**DSTN, Destrin in Sus scrofa**

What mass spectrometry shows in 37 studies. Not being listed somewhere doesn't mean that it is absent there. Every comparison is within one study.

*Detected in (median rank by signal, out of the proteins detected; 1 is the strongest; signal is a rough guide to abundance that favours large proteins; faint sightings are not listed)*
- artery; rank 73 of 2100 (1 study)
- muscle satellite cells; rank 290 of 2700 (1 study)
- pancreatic ductal organoids; rank 540 of 8300 (1 study)
- left atrium; rank 560 of 5200 (1 study)
- cerebral cortex; rank 540 of 4600 (1 study)
- right atrium; rank 580 of 5200 (1 study)
- pancreas; rank 690 of 6500 (2 studies, 470 to 900)
- lung; rank 570 of 4200 (2 studies, 550 to 590)
- lung lower lobe; rank 500 of 3200 (1 study)
- lung; rank 650 of 4600 (1 study)
- caudate nucleus; rank 710 of 5100 (1 study)
- lung upper lobe; rank 600 of 2900 (1 study)
- heart; rank 520 of 2000 (2 studies, 470 to 580)
- jejunum (Sus scrofa domesticus with Porcine epidemic diarrhea virus); rank 420 of 1300 (1 study)
- endometrium; rank 860 of 5100 (1 study)
- adenohypophysis; rank 620 of 2600 (1 study)
- IPEC-J2 cells (Sus scrofa with Salmonella enterica); rank 560 of 2100 (1 study)
- jejunum; rank 450 of 1300 (1 study)
- left ventricle; rank 920 of 5000 (1 study)
- retina; rank 330 of 630 (2 studies, 260 to 390)
- right ventricle; rank 960 of 5000 (1 study)
- granulosa cells; rank 850 of 3700 (2 studies, 540 to 1200)
- kidney; rank 870 of 3300 (1 study)
- stomach fundus; rank 760 of 2400 (1 study)
- heart left ventricle; rank 790 of 2400 (2 studies, 550 to 1000)
- IPEC-J2 cells; rank 740 of 2000 (1 study)
- sperm; rank 730 of 1800 (1 study)
- liver; rank 1300 of 5600 (1 study)
- breast; rank 820 of 2200 (1 study)
- longissimus dorsi muscle; rank 1300 of 5100 (1 study)
- sperm; rank 860 of 1700 (1 study)
- heart; rank 900 of 1400 (1 study)
- distal colon; rank 1400 of 3200 (1 study)
- skeletal muscle; rank 1200 of 2600 (2 studies, 1000 to 1400)
- duodenum; rank 1500 of 3500 (1 study)
- airway leukocytes; rank 1300 of 2400 (1 study)
- skeletal muscle (thigh); rank 1100 of 1700 (1 study)
- stomach pylorus; rank 1500 of 3000 (1 study)
- cecum; rank 1800 of 3500 (1 study)
- anterior pituitary cells; rank 3000 of 6400 (1 study)
- proximal colon; rank 2200 of 3500 (1 study)
- jejunum; rank 2400 of 3500 (1 study)

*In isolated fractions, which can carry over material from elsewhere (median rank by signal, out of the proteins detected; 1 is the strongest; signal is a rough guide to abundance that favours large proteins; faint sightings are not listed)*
- stomach, extracellular matrix; rank 64 of 560 (1 study)
- artery, decellularized extracellular matrix; rank 170 of 2400 (1 study)
- seminal plasma, extracellular vesicles; rank 380 of 1700 (2 studies, 370 to 380)

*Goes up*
- 360 days vs 60 days of age [backfat of Ningxiang barrow pigs]: 1.5x (n=3)
- differentiated vs proliferating, DMD [satellite cells isolated from skeletal muscle of 3-day-old pigs and expanded in culture]: 2.3x (n=4)

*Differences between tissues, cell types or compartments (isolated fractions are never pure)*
- jejunum vs proximal colon [gastrointestinal mucus of adult pig]: 1.6x lower (n=3)